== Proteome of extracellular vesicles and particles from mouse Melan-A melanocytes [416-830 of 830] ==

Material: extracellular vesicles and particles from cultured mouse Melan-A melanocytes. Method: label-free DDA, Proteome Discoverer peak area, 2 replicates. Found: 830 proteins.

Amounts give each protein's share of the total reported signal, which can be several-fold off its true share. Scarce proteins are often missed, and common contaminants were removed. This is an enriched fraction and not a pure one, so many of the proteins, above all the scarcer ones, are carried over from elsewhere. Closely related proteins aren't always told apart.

gene	accession	protein_name	amount (ppm)	seen_in
H1-3	P43277	Histone H1.3	230	2/2
Itm2b	O89051	Integral membrane protein 2B	230	2/2
Il1rap	Q61730	Interleukin-1 receptor accessory protein	230	2/2
Tcp1	P11983	T-complex protein 1 subunit alpha	230	2/2
Rpl4	Q9D8E6	Large ribosomal subunit protein uL4	230	1/2
Psma6	Q9QUM9	Proteasome subunit alpha type-6	220	2/2
Vamp3	P63024	Vesicle-associated membrane protein 3	220	2/2
Ace	F6QCP8	Angiotensin-converting enzyme	220	2/2
Fkbp4	P30416	Peptidyl-prolyl cis-trans isomerase FKBP4	220	2/2
Me1	Q3TQP6	Malic enzyme	220	2/2
Gnaq	P21279	Guanine nucleotide-binding protein G(q) subunit alpha	220	2/2
Cdk1	P11440	Cyclin-dependent kinase 1	220	2/2
Cdk2	P97377	Cyclin-dependent kinase 2	220	2/2
Psmc1	P62192	26S proteasome regulatory subunit 4	210	2/2
Atp11a	E9Q3G7	Probable phospholipid-transporting ATPase IH	210	2/2
Slc7a5	Q9Z127	Large neutral amino acids transporter small subunit 1	210	2/2
Smpd1	Q04519	Sphingomyelin phosphodiesterase	210	2/2
Ephx2	P34914	Bifunctional epoxide hydrolase 2	210	1/2
Septin7	O55131	Septin-7	210	2/2
Ppp1r7	Q3UM45	Protein phosphatase 1 regulatory subunit 7	210	2/2
Rnpep	E9PYF1	Aminopeptidase B	200	2/2
Tnc	Q80YX1	Tenascin	200	1/2
Ifnar1	P33896	Interferon alpha/beta receptor 1	200	1/2
Fat1	F2Z4A3	Protein Fat1	200	2/2
Adgrl2	A0A0G2JFV3	Adhesion G protein-coupled receptor L2	200	1/2
Slc44a1	Q6X893	Choline transporter-like protein 1	200	2/2
Pdcd6	P12815	Programmed cell death protein 6	200	2/2
Neo1	E9QK04	Neogenin	200	2/2
Rps4x	P62702	Small ribosomal subunit protein eS4	200	2/2
Lpl	P11152	Lipoprotein lipase	190	2/2
H1-4	P43274	Histone H1.4	190	2/2
Actr1a	P61164	Alpha-centractin	190	2/2
Pde5a	A0A0G2JF67	cGMP-specific 3',5'-cyclic phosphodiesterase	190	2/2
Anxa1	P10107	Annexin A1	190	2/2
Plekhb2	Q9QZC7	Pleckstrin homology domain-containing family B member 2	190	2/2
Plcg2	Q8CIH5	1-phosphatidylinositol 4,5-bisphosphate phosphodiesterase gamma-2	190	2/2
Stx7	Q8BH40	Syntaxin 7	190	2/2
Laptm4a	Q60961	Lysosomal-associated transmembrane protein 4A	190	2/2
Galnt7	Q80VA0	N-acetylgalactosaminyltransferase 7	190	2/2
Fh	P97807	Fumarate hydratase, mitochondrial	190	2/2
Aars1	Q8BGQ7	Alanine--tRNA ligase, cytoplasmic	190	2/2
Mvb12b	Q6KAU4	Multivesicular body subunit 12B	190	2/2
Psmd1	Q3TXS7	26S proteasome non-ATPase regulatory subunit 1	180	2/2
Stom	P54116	Stomatin	180	1/2
Ist1	Q9CX00	IST1 homolog	180	2/2
Bag5	Q8CI32	BAG family molecular chaperone regulator 5	180	2/2
Hexa	P29416	Beta-hexosaminidase subunit alpha	180	2/2
Stat1	Q99K94	Signal transducer and activator of transcription	180	2/2
Vps37c	Q8R105	Vacuolar protein sorting-associated protein 37C	180	2/2
Tinagl1	H3BJ97	Tubulointerstitial nephritis antigen-like	180	2/2
Mgat1	P27808	Alpha-1,3-mannosyl-glycoprotein 2-beta-N-acetylglucosaminyltransferase	170	1/2
Ctsb	P10605	Cathepsin B	170	2/2
Pcbp1	P60335	Poly(rC)-binding protein 1	170	1/2
Igf2r	Q07113	Cation-independent mannose-6-phosphate receptor	170	1/2
Fyn	P39688	Tyrosine-protein kinase Fyn	170	2/2
Nedd4l	E9PXB7	E3 ubiquitin-protein ligase NEDD4-like	170	2/2
Mvp	Q9EQK5	Major vault protein	170	2/2
Lamtor1	Q9CQ22	Ragulator complex protein LAMTOR1	170	2/2
Rhob	P62746	Rho-related GTP-binding protein RhoB	170	2/2
Taldo1	Q93092	Transaldolase	170	2/2
Prxl2b	Q9DB60	Prostamide/prostaglandin F synthase	170	2/2
Psmd7	P26516	26S proteasome non-ATPase regulatory subunit 7	160	2/2
Capn2	O08529	Calpain-2 catalytic subunit	160	2/2
Rab21	P35282	Ras-related protein Rab-21	160	2/2
Epb4.1	A2A839	Erythrocyte protein band 4.1	160	2/2
Aimp2	Q8R3V2	Aminoacyl tRNA synthase complex-interacting multifunctional protein 2	160	2/2
Sept11	A0A0J9YTY0	Septin-11	160	2/2
Ttyh2	Q3TH73	Protein tweety homolog 2	160	2/2
Yes1	Q04736	Tyrosine-protein kinase Yes	160	2/2
Aox1	G3X8P9	Aldehyde oxidase	160	2/2
Gars1	Q9CZD3	Glycine--tRNA ligase	160	2/2
Fat4	Q2PZL6	Protocadherin Fat 4	150	2/2
Gm6576	F6YTZ4	Uncharacterized protein	150	1/2
Ube2l3	P68037	Ubiquitin-conjugating enzyme E2 L3	150	1/2
Pip4p2	Q9CZX7	Type 2 phosphatidylinositol 4,5-bisphosphate 4-phosphatase	150	1/2
Map4k4	B2RUE8	Map4k4 protein	150	2/2
Tspan3	Q9QY33	Tetraspanin-3	150	2/2
Psmd8	Q9CPS5	26S proteasome non-ATPase regulatory subunit 8	150	2/2
Atp6v1e1	P50518	V-type proton ATPase subunit E 1	150	2/2
Usp5	Q3U4W8	Ubiquitin carboxyl-terminal hydrolase	150	2/2
Rps10	P63325	Small ribosomal subunit protein eS10	150	2/2
Psma1	Q9R1P4	Proteasome subunit alpha type-1	150	2/2
Nedd4	P46935	E3 ubiquitin-protein ligase NEDD4	150	2/2
Scarb2	O35114	Lysosome membrane protein 2	150	1/2
Dag1	Q62165	Dystroglycan 1	150	2/2
Tmem106b	D3Z191	Transmembrane protein 106B	150	2/2
Psmd2	Q8VDM4	26S proteasome non-ATPase regulatory subunit 2	140	2/2
Snx1	Q6NZD2	Sorting nexin 1	140	1/2
Rab38	Q8QZZ8	Ras-related protein Rab-38	140	2/2
Coro1b	Q9WUM3	Coronin-1B	140	2/2
Naga	Q9QWR8	Alpha-N-acetylgalactosaminidase	140	1/2
Jak1	B1ASP2	Tyrosine-protein kinase	140	1/2
Rps6ka3	B1AXN9	Ribosomal protein S6 kinase alpha-3	140	2/2
Fam20c	Q5MJS3	Extracellular serine/threonine protein kinase FAM20C	140	2/2
Ptpn11	P35235	Tyrosine-protein phosphatase non-receptor type 11	140	2/2
Psma2	P49722	Proteasome subunit alpha type-2	140	2/2
Klkb1	P26262	Plasma kallikrein	140	2/2
Mme	Q61391	Neprilysin	140	1/2
Stub1	Q9WUD1	E3 ubiquitin-protein ligase CHIP	140	2/2
Ap1b1	Q5SVG5	AP-1 complex subunit beta-1	140	2/2
Hnrnpk	B2M1R6	Heterogeneous nuclear ribonucleoprotein K	140	2/2
Dnm3	E9QLL2	Dynamin-3	140	2/2
Iars1	Q8BU30	Isoleucine--tRNA ligase, cytoplasmic	140	2/2
Src	Q80XU2	Neuronal proto-oncogene tyrosine-protein kinase Src	130	2/2
Olfml3	A0A0R4J086	Olfactomedin-like protein 3	130	2/2
Asl	Q91YI0	Argininosuccinate lyase	130	1/2
Tspan10	Q8VCF5	Tetraspanin-10	130	1/2
Ppp1cc	A0A0G2JFF1	Serine/threonine-protein phosphatase	130	2/2
Ppp1ca	P62137	Serine/threonine-protein phosphatase PP1-alpha catalytic subunit	130	2/2
Oit3	Q8R4V5	Oncoprotein-induced transcript 3 protein	130	1/2
Dnm2	Q3T9X3	Dynamin-2	130	2/2
Ppp1cb	P62141	Serine/threonine-protein phosphatase PP1-beta catalytic subunit	130	2/2
Slc16a1	P53986	Monocarboxylate transporter 1	130	2/2
Nrp2	O35375	Neuropilin-2	130	1/2
Gclc	P97494	Glutamate--cysteine ligase catalytic subunit	130	1/2
Gart	Q64737	Trifunctional purine biosynthetic protein adenosine-3	130	1/2
Stat5a	P42230	Signal transducer and activator of transcription 5A	130	2/2
Casp6	O08738	Caspase-6	130	1/2
Arl8b	A0A0N4SVB8	ADP-ribosylation factor-like protein 8B	130	2/2
Gne	G3UX23	Bifunctional UDP-N-acetylglucosamine 2-epimerase/N-acetylmannosamine kinase	120	2/2
Napa	Q9DB05	Alpha-soluble NSF attachment protein	120	2/2
Tnik	E0CZF8	Traf2 and NCK-interacting protein kinase	120	2/2
Man1a1	P45700	Mannosyl-oligosaccharide 1,2-alpha-mannosidase IA	120	2/2
Nutf2	P61971	Nuclear transport factor 2	120	1/2
Itgb5	O70309	Integrin beta-5	120	2/2
Slc39a1	Q9QZ03	Zinc transporter ZIP1	120	2/2
Ap2b1	H3BKM0	AP-2 complex subunit beta	120	2/2
Akr1c20	Q9CZU0	MCG9092, isoform CRA_b	120	1/2
Dcxr	A2AC16	Dicarbonyl L-xylulose reductase	120	2/2
Rab13	Q9DD03	Ras-related protein Rab-13	120	1/2
Npepps	Q11011	Puromycin-sensitive aminopeptidase	120	2/2
Acss2	Q9QXG4	Acetyl-coenzyme A synthetase, cytoplasmic	120	1/2
Rps8	P62242	Small ribosomal subunit protein eS8	120	2/2
Gng5	Q80SZ7	Guanine nucleotide-binding protein G(I)/G(S)/G(O) subunit gamma-5	120	2/2
Mob1b	Q8BPB0	MOB kinase activator 1B	120	2/2
Sqstm1	Q64337	Sequestosome-1	120	2/2
Usp15	Q8R5H1	Ubiquitin carboxyl-terminal hydrolase 15	120	2/2
Pcmt1	P23506	Protein-L-isoaspartate(D-aspartate) O-methyltransferase	120	2/2
Txn	P10639	Thioredoxin	110	2/2
Ddx3x	Q62167	ATP-dependent RNA helicase DDX3X	110	2/2
F3	A0A0R4J088	Tissue factor	110	1/2
Adam9	Q61072	Disintegrin and metalloproteinase domain-containing protein 9	110	2/2
Hal	P35492	Histidine ammonia-lyase	110	2/2
Prep	Q9QUR6	Prolyl endopeptidase	110	2/2
Upb1	Q8VC97	Beta-ureidopropionase	110	2/2
Steap3	A0A0R4J1G9	Metalloreductase STEAP3	110	1/2
Hsph1	E9Q0U7	Heat shock protein 105 kDa	110	1/2
Slc6a6	O35316	Sodium- and chloride-dependent taurine transporter	110	2/2
Plxna1	P70206	Plexin-A1	110	2/2
Cd47	Q61735	Leukocyte surface antigen CD47	110	1/2
Rala	P63321	Ras-related protein Ral-A	110	2/2
Eppk1	Q8R0W0	Epiplakin	110	2/2
Oca2	Q62052	P protein	110	2/2
Cd2ap	Q9JLQ0	CD2-associated protein	110	2/2
Rell1	Q8K2J7	RELT-like protein 1	110	2/2
Lgr4	A2ARI4	Leucine-rich repeat-containing G-protein coupled receptor 4	110	1/2
Fmnl2	E9PXE6	Formin-like protein 2	110	2/2
Kcnk5	Q9JK62	Potassium channel TASK2	110	2/2
Hnrnpa2b1	O88569	Heterogeneous nuclear ribonucleoproteins A2/B1	110	2/2
Pycr3	Q9DCC4	Pyrroline-5-carboxylate reductase 3	110	1/2
Dync1li1	Q8R1Q8	Cytoplasmic dynein 1 light intermediate chain 1	110	1/2
Gpd1l	Q3ULJ0	Glycerol-3-phosphate dehydrogenase 1-like protein	110	2/2
Vps25	Q9CQ80	Vacuolar protein-sorting-associated protein 25	100	2/2
Pa2g4	P50580	Proliferation-associated protein 2G4	100	2/2
Rab2a	P53994	Ras-related protein Rab-2A	100	2/2
Hspa4	Q3U2G2	Heat shock 70 kDa protein 4	100	1/2
Sh3glb1	Q9JK48	Endophilin-B1	100	1/2
Tars1	Q9D0R2	Threonine--tRNA ligase 1, cytoplasmic	100	1/2
Dpyd	Q8CHR6	Dihydropyrimidine dehydrogenase [NADP(+)]	100	1/2
Ephb4	E9PWK7	Ephrin type-B receptor 4	100	2/2
Epha3	Q8BRB1	Eph receptor A3	100	2/2
Epha7	A2BDQ4	Eph receptor A7	100	2/2
Cpd	O89001	Carboxypeptidase D	100	2/2
Cyfip1	A0A0R4J119	Cytoplasmic FMR1-interacting protein 1	100	2/2
Gpd1	E0CXN5	Glycerol-3-phosphate dehydrogenase	100	2/2
Rab9a	Q9R0M6	Ras-related protein Rab-9A	99	1/2
Erp44	Q9D1Q6	Endoplasmic reticulum resident protein 44	99	2/2
Ralb	Q9JIW9	Ras-related protein Ral-B	99	1/2
Rpl10	Q6ZWV3	Large ribosomal subunit protein uL16	98	1/2
Mcoln3	Q8R4F0	Mucolipin-3	97	1/2
Slc4a7	F8VQC9	Anion exchange protein	97	1/2
Septin8	Q8CHH9	Septin-8	97	1/2
0610031J06Rik	H9H9R4	Protein 0610031J06Rik	97	1/2
Cct7	P80313	T-complex protein 1 subunit eta	97	2/2
Rpl7a	P12970	Large ribosomal subunit protein eL8	96	1/2
Ttyh3	Q6P5F7	Protein tweety homolog 3	95	2/2
Psmb6	Q60692	Proteasome subunit beta type-6	95	1/2
Lrp12	Q8BUJ9	Low-density lipoprotein receptor-related protein 12	94	1/2
Sema4b	Q62179	Semaphorin-4B	94	1/2
Snx2	Q9CWK8	Sorting nexin-2	93	1/2
Rps16	P14131	Small ribosomal subunit protein uS9	93	1/2
Ube2v1	Q9CZY3	Ubiquitin-conjugating enzyme E2 variant 1	93	1/2
Psmd6	Q99JI4	26S proteasome non-ATPase regulatory subunit 6	93	1/2
Ptpra	Q91V35	Protein tyrosin phosphatase receptor type alpha	91	1/2
Diap1	D3Z074	Protein Diap1	90	2/2
Gm10020	E9QAZ2	Ribosomal protein L15	90	2/2
Ube2m	P61082	NEDD8-conjugating enzyme Ubc12	89	2/2
Lypla2	Q9WTL7	Acyl-protein thioesterase 2	89	2/2
Copg1	Q9QZE5	Coatomer subunit gamma-1	88	2/2
Tkt	P40142	Transketolase	87	1/2
Psmd14	O35593	26S proteasome non-ATPase regulatory subunit 14	87	1/2
P2rx4	D3Z5U5	P2X purinoceptor	87	2/2
Rpl10a	P53026	Large ribosomal subunit protein uL1	86	1/2
Igf2	D3Z4N4	Insulin-like growth factor II	85	1/2
Atp13a3	Q5XF89	Polyamine-transporting ATPase 13A3	85	1/2
Akr7a2	Q8CG76	Aflatoxin B1 aldehyde reductase member 2	85	2/2
C1qtnf3	Q9ES30	Complement C1q tumor necrosis factor-related protein 3	85	2/2
Antxr1	A0A0N4SV16	Anthrax toxin receptor 1	84	1/2
Gys1	D3Z0Q6	Glycogen [starch] synthase, muscle	83	1/2
Eif6	O55135	Eukaryotic translation initiation factor 6	82	1/2
Vamp7	P70280	Vesicle-associated membrane protein 7	82	1/2
Nptn	H3BIX4	Neuroplastin	82	2/2
Stip1	Q60864	Stress-induced-phosphoprotein 1	82	2/2
Ipo5	Q8BKC5	Importin-5	81	1/2
Ugcg	O88693	Ceramide glucosyltransferase	80	2/2
Lamc1	F8VQJ3	Laminin subunit gamma-1	79	2/2
Dipk2b	Q8C3I9	Divergent protein kinase domain 2B	79	2/2
Rpl7	P14148	Large ribosomal subunit protein uL30	79	1/2
Ecpas	Q6PDI5	Proteasome adapter and scaffold protein ECM29	78	1/2
Slc2a1	P17809	Solute carrier family 2, facilitated glucose transporter member 1	78	1/2
Plxdc2	B1AY85	Plexin domain containing 2	77	1/2
Tceb1	A0A087WQE6	Transcription elongation factor B polypeptide 1	77	1/2
Prss23	Q9D6X6	Serine protease 23	76	1/2
Nrp1	P97333	Neuropilin-1	76	2/2
Nme1	Q5NC80	Nucleoside diphosphate kinase	76	1/2
Vars1	Q9Z1Q9	Valine--tRNA ligase	76	2/2
Arl8a	F6QKK2	ADP-ribosylation factor-like protein 8A	75	2/2
Dpysl3	Q3TT92	Dihydropyrimidinase-related protein 3	74	2/2
Myo1c	Q9WTI7	Unconventional myosin-Ic	74	1/2
Ubac1	Q8VDI7	Ubiquitin-associated domain-containing protein 1	73	2/2
Pacsin2	Q9WVE8	Protein kinase C and casein kinase substrate in neurons protein 2	73	1/2
Dbi	P31786	Acyl-CoA-binding protein	72	1/2
Rnf149	Q3U2C5	E3 ubiquitin-protein ligase RNF149	72	1/2
Itga4	Q792F9	Alpha-4 integrin	72	1/2
Pafah1b2	Q61206	Platelet-activating factor acetylhydrolase IB subunit alpha2	70	2/2
Mink1	Q9JM52	Misshapen-like kinase 1	70	2/2
Gclm	H3BJA3	Glutamate--cysteine ligase regulatory subunit	68	2/2
Vim	P20152	Vimentin	68	1/2
Fermt2	Q8CIB5	Fermitin family homolog 2	68	2/2
Mgrn1	Q9D074	E3 ubiquitin-protein ligase MGRN1	68	1/2
Gna11	P21278	Guanine nucleotide-binding protein subunit alpha-11	68	1/2
Snd1	Q78PY7	Staphylococcal nuclease domain-containing protein 1	67	2/2
Iqgap3	F8VQ29	Protein Iqgap3	67	1/2
Uso1	Q9Z1Z0	General vesicular transport factor p115	67	1/2
Npdc1	A2AJ23	Neural proliferation differentiation and control gene 1	66	1/2
Sec31a	Q3UPL0	Protein transport protein Sec31A	66	2/2
Sept9	A2A6U3	Septin 9	65	1/2
Tkfc	Q8VC30	Triokinase/FMN cyclase	65	2/2
Psma7	Q9Z2U0	Proteasome subunit alpha type-7	64	2/2
Rasgrp2	D6RDD3	RAS guanyl-releasing protein 2	64	1/2
Cacna2d1	E9Q1X8	Voltage-dependent calcium channel subunit alpha-2/delta-1	64	1/2
Mdh2	P08249	Malate dehydrogenase, mitochondrial	64	1/2
Wdfy1	E9Q4P1	WD repeat and FYVE domain-containing protein 1	64	1/2
Ppp1r12a	Q9DBR7	Protein phosphatase 1 regulatory subunit 12A	63	2/2
Erbb3	Q61526	Receptor tyrosine-protein kinase erbB-3	63	1/2
Tom1	O88746	Target of Myb1 membrane trafficking protein	63	2/2
Cse1l	E9QAX7	Exportin-2	62	1/2
Usp9x	Q4FE56	Ubiquitin carboxyl-terminal hydrolase	62	2/2
Rps25	P62852	Small ribosomal subunit protein eS25	62	2/2
Psmd13	Q9WVJ2	26S proteasome non-ATPase regulatory subunit 13	61	1/2
Gm10260	F6YVP7	Small ribosomal subunit protein uS13	61	2/2
Abcc4	E9Q467	Protein Abcc4	61	1/2
Cemip	Q8BI06	Cell migration-inducing and hyaluronan-binding protein	61	1/2
App	P12023	Amyloid-beta precursor protein	60	2/2
Gm20390	E9PZF0	Nucleoside diphosphate kinase	59	1/2
Chmp1b1	Q99LU0	Charged multivesicular body protein 1B1	59	1/2
Ncstn	P57716	Nicastrin	58	1/2
Vta1	Q9CR26	Vacuolar protein sorting-associated protein VTA1 homolog	58	2/2
Nap1l4	Q78ZA7	Nucleosome assembly protein 1-like 4	58	1/2
Psmb1	O09061	Proteasome subunit beta type-1	57	1/2
Csrp1	P97315	Cysteine and glycine-rich protein 1	56	1/2
Slc25a4	P48962	ADP/ATP translocase 1	56	1/2
Met	F8VQL0	Hepatocyte growth factor receptor	56	1/2
Gmps	Q3THK7	GMP synthase [glutamine-hydrolyzing]	55	2/2
Psmd3	P14685	26S proteasome non-ATPase regulatory subunit 3	54	1/2
Ruvbl1	P60122	RuvB-like 1	53	2/2
Dars1	Q922B2	Aspartate--tRNA ligase, cytoplasmic	53	1/2
Kynu	Q9CXF0	Kynureninase	52	1/2
Vcp	Q01853	Transitional endoplasmic reticulum ATPase	52	2/2
Pi4k2b	Q8CBQ5	Phosphatidylinositol 4-kinase type 2-beta	52	1/2
Galnt2	Q6PB93	Polypeptide N-acetylgalactosaminyltransferase 2	51	2/2
Capns1	O88456	Calpain small subunit 1	51	1/2
Tax1bp3	Q9DBG9	Tax1-binding protein 3	50	1/2
Lars1	Q8BMJ2	Leucine--tRNA ligase, cytoplasmic	49	1/2
Gmppa	Q922H4	Mannose-1-phosphate guanylyltransferase regulatory subunit alpha	49	1/2
Itga5	P11688	Integrin alpha-5	49	1/2
Snx6	Q6P8X1	Sorting nexin-6	48	1/2
Snx5	Q9D8U8	Sorting nexin-5	48	1/2
Cep55	Q8BT07	Centrosomal protein of 55 kDa	48	1/2
Anxa2	P07356	Annexin A2	48	1/2
Acaca	Q5SWU9	Acetyl-CoA carboxylase 1	48	1/2
Ndrg1	Q62433	Protein NDRG1	48	2/2
Csad	Q9DBE0	Cysteine sulfinic acid decarboxylase	47	1/2
Rhod	G3X9Y4	Ras homolog gene family, member D, isoform CRA_b	47	1/2
Pld3	O35405	5'-3' exonuclease PLD3	47	2/2
Xpo1	Q6P5F9	Exportin-1	47	1/2
Plscr1	Q9JJ00	Phospholipid scramblase 1	46	1/2
Prelp	Q9JK53	Prolargin	46	1/2
Rpl5	P47962	Large ribosomal subunit protein uL18	46	1/2
Snap23	O09044	Synaptosomal-associated protein 23	45	1/2
Ruvbl2	Q9WTM5	RuvB-like 2	45	2/2
Cad	E9QAI5	Protein Cad	45	1/2
Cpe	Q00493	Carboxypeptidase E	45	1/2
Lgals1	P16045	Galectin-1	45	1/2
Mvb12a	Q78HU3	Multivesicular body subunit 12A	44	1/2
Cnn3	A0A0G2JDV8	Calponin	44	2/2
Mapk14	B2KF34	Mitogen activated protein kinase 14	44	1/2
Rpl23	P62830	Large ribosomal subunit protein uL14	44	1/2
Psmb3	Q9R1P1	Proteasome subunit beta type-3	44	1/2
Ppp2r2a	Q6P1F6	Serine/threonine-protein phosphatase 2A 55 kDa regulatory subunit B alpha isoform	43	1/2
Wars1	P32921	Tryptophan--tRNA ligase, cytoplasmic	43	1/2
Rps11	P62281	Small ribosomal subunit protein uS17	43	1/2
Cul4a	Q3TCH7	Cullin-4A	42	2/2
Ddah2	Q99LD8	Putative hydrolase DDAH2	42	2/2
Ifngr1	P15261	Interferon gamma receptor 1	42	1/2
Dock5	B2RY04	Dedicator of cytokinesis protein 5	41	1/2
Rpl13a	P19253	Large ribosomal subunit protein uL13	41	1/2
Reln	Q60841	Reelin	40	1/2
Clstn1	Q9EPL2	Calsyntenin-1	40	1/2
Prdx2	Q61171	Peroxiredoxin-2	40	1/2
Sdc4	O35988	Syndecan-4	39	2/2
Lasp1	A2A6G6	LIM and SH3 domain protein 1	39	2/2
Itga9	B8JK39	Integrin alpha-9	39	1/2
Papss1	Q6NZM8	3'-phosphoadenosine 5'-phosphosulfate synthase 1, isoform CRA_a	39	1/2
Hvcn1	Q3U2S8	Voltage-gated hydrogen channel 1	39	1/2
Dhx9	A0A087WPL5	ATP-dependent RNA helicase A	38	1/2
Ubr4	A2AN08	E3 ubiquitin-protein ligase UBR4	38	1/2
Ptk7	Q8BKG3	Inactive tyrosine-protein kinase 7	38	2/2
Sec23a	E9Q1S3	Protein transport protein Sec23A	37	1/2
Get3	O54984	ATPase GET3	37	1/2
Nars1	Q8BP47	Asparagine--tRNA ligase, cytoplasmic	36	1/2
Gss	P51855	Glutathione synthetase	36	2/2
Ca6	P18761	Carbonic anhydrase 6	36	1/2
Rpl31	P62900	Large ribosomal subunit protein eL31	35	1/2
Igsf3	Q6ZQA6	Immunoglobulin superfamily member 3	35	1/2
Capzb	A2AMW0	Capping protein (Actin filament) muscle Z-line, beta	34	1/2
Map2k1	P31938	Dual specificity mitogen-activated protein kinase kinase 1	34	1/2
Kif5b	Q61768	Kinesin-1 heavy chain	33	1/2
Copb1	Q9JIF7	Coatomer subunit beta	33	1/2
Bsg	J3QP71	Basigin	33	1/2
Gm8730	E9Q070	Uncharacterized protein	32	1/2
Hmcn1	D3YXG0	Hemicentin-1	31	1/2
Gmpr	Q9DCZ1	GMP reductase 1	31	1/2
Antxr2	Q6DFX2	Anthrax toxin receptor 2	31	1/2
Spry2	Q9QXV8	Protein sprouty homolog 2	31	1/2
Eif4e	A0A0G2JG98	Eukaryotic translation initiation factor 4E	30	1/2
Ano6	Q6P9J9	Anoctamin-6	30	1/2
Kif23	E9Q5G3	Kinesin-like protein KIF23	30	1/2
Ampd2	Q9DBT5	AMP deaminase 2	30	1/2
Fscn1	A0A0G2JDU7	Fascin	29	1/2
Prkd1	Q62101	Serine/threonine-protein kinase D1	29	1/2
Lamtor3	O88653	Ragulator complex protein LAMTOR3	28	1/2
Ankfy1	Q810B6	Rabankyrin-5	28	1/2
Htra1	Q9R118	Serine protease HTRA1	28	1/2
Rnf123	Q5XPI3	E3 ubiquitin-protein ligase RNF123	28	1/2
Grb2	B1AT92	Growth factor receptor bound protein 2	28	1/2
Acsl4	Q9QUJ7	Long-chain-fatty-acid--CoA ligase 4	28	1/2
Nsf	P46460	Vesicle-fusing ATPase	27	1/2
Itch	Q8C863	E3 ubiquitin-protein ligase Itchy	27	1/2
Atp2b1	G5E829	Plasma membrane calcium-transporting ATPase 1	27	1/2
Ddx1	Q91VR5	ATP-dependent RNA helicase DDX1	26	1/2
Galk2	Q68FH4	N-acetylgalactosamine kinase	26	2/2
Rps20	P60867	Small ribosomal subunit protein uS10	25	1/2
Ide	F6RPJ9	Insulin-degrading enzyme	25	1/2
Rtcb	Q99LF4	RNA-splicing ligase RtcB homolog	25	2/2
Vps29	D3Z645	Vacuolar protein sorting-associated protein 29	24	1/2
Nckap1	P28660	Nck-associated protein 1	24	1/2
Ctsk	P55097	Cathepsin K	23	1/2
Cnnm4	Q69ZF7	Metal transporter CNNM4	23	1/2
Cnnm3	Q32NY4	Metal transporter CNNM3	23	1/2
Daam1	Q8BPM0	Disheveled-associated activator of morphogenesis 1	23	2/2
Slc4a2	A0A0R4J1K4	Anion exchange protein	23	1/2
Lgals3	P16110	Galectin-3	23	1/2
Atp5a1	D3Z6F5	ATP synthase subunit alpha	23	1/2
Rps6	P62754	Small ribosomal subunit protein eS6	22	2/2
Sppl2b	Q3TD49	Signal peptide peptidase-like 2B	21	1/2
Rpl34	Q9D1R9	Large ribosomal subunit protein eL34	21	1/2
Bpnt1	Q9Z0S1	3'(2'),5'-bisphosphate nucleotidase 1	21	1/2
Ipo7	Q9EPL8	Importin-7	21	1/2
Serbp1	A0A0N4SV32	Plasminogen activator inhibitor 1 RNA-binding protein	20	1/2
Sema6d	A2AW73	Sema domain, transmembrane domain (TM), and cytoplasmic domain, (Semaphorin) 6D	20	2/2
Rpl3	P27659	Large ribosomal subunit protein uL3	20	1/2
Asah1	Q9WV54	Acid ceramidase	19	2/2
Eif3c	Q8R1B4	Eukaryotic translation initiation factor 3 subunit C	19	1/2
Stxbp2	Q64324	Syntaxin-binding protein 2	19	1/2
Papln	Q9EPX2	Papilin	19	1/2
Huwe1	Q7TMY8	E3 ubiquitin-protein ligase HUWE1	18	1/2
Rhbdf1	Q6PIX5	Inactive rhomboid protein 1	18	1/2
Rpl19	A2A547	Ribosomal protein L19	18	1/2
Arf6	P62331	ADP-ribosylation factor 6	17	1/2
Sgce	F6WKE4	Epsilon-sarcoglycan	17	1/2
Niban2	Q8R1F1	Protein Niban 2	15	1/2
Mitd1	Q8VDV8	MIT domain-containing protein 1	15	1/2
Blmh	E9PY26	Bleomycin hydrolase	15	1/2
Stam	Q3UGN9	Signal transducing adapter molecule 1	15	1/2
Stam2	O88811	Signal transducing adapter molecule 2	15	1/2
Tmem9b	Q9JJR8	Transmembrane protein 9B	14	1/2
Tmem9	Q9CR23	Proton-transporting V-type ATPase complex assembly regulator TMEM9	14	1/2
Carm1	Q9WVG6	Histone-arginine methyltransferase CARM1	14	1/2
Pld1	Q6NVF2	Phospholipase D1	14	1/2
Bzw1	Q9CQC6	eIF5-mimic protein 2	13	1/2
Gorasp2	A2ATI8	Golgi reassembly stacking protein 2	13	1/2
Sec23ip	G3X928	SEC23-interacting protein	12	1/2
Tpp2	Q64514	Tripeptidyl-peptidase 2	11	1/2
Rpl12	P35979	Large ribosomal subunit protein uL11	11	1/2
Cd36	Q08857	Platelet glycoprotein 4	11	1/2
Fabp5	Q05816	Fatty acid-binding protein 5	10	1/2
Vamp4	O70480	Vesicle-associated membrane protein 4	10	1/2
Ctnnb1	E9Q6A9	Catenin beta-1	9.6	1/2
Adcy7	P51829	Adenylate cyclase type 7	9.3	1/2
Notch2	O35516	Neurogenic locus notch homolog protein 2	7.9	1/2
Nkd2	Q8VE28	Protein naked cuticle homolog 2	7.5	1/2
Cluh	Q5SW19	Clustered mitochondria protein homolog	4.8	1/2
Cyrib	Q921M7	CYFIP-related Rac1 interactor B	3.1	1/2
Ipo9	E0CXB2	Importin-9	2.7	1/2